Escherichia coli ypfG, Uncharacterized protein YpfG

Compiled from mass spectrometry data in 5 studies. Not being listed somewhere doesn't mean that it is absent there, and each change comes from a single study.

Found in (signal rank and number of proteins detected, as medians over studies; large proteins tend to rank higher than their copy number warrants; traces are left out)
  cultured cells: #1500 of 2200 (2 studies, 1400 to 1600)

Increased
  TMN vs water control, in biofilms of Escherichia coli strain Ec775: 3× (n=4)
  sdsR deletion vs wild type, in Escherichia coli K-12 MG1655 cells grown in Gutnick minimal medium and nitrogen-starved for 24 h: 1.7× (n=3)
  Resc4 expression vs natural metC expression, in soluble fraction of E. coli delta metC cells grown in minimal medium to stationary phase: quantified only in Resc4 soluble (n=3)